== CAALFM_C209590CA – Mitochondrial thiamine pyrophosphate carrier 1 in Candida albicans ==

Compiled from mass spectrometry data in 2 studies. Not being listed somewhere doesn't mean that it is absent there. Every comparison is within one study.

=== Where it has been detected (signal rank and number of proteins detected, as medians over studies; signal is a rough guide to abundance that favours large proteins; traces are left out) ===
cultured cells | no. 2600 of 4300 (1 study)

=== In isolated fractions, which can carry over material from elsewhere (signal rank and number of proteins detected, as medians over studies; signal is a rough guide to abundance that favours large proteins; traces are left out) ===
cultured cells, mitochondria | no. 470 of 2000 (1 study)

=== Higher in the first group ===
Candida albicans cells; gid5 deletion vs wild type: 1.9-fold (n=3)
Candida albicans cells; gid4 deletion vs wild type, before copper stress: 1.9-fold (n=3)
Candida albicans cells; gid4 deletion vs wild type, 15 min copper stress: 1.6-fold (n=3)
Candida albicans cells; 15 min copper stress vs before copper, wild type: 1.6-fold (n=3)
Candida albicans cells; 60 min copper stress vs before copper, wild type: 1.5-fold (n=2)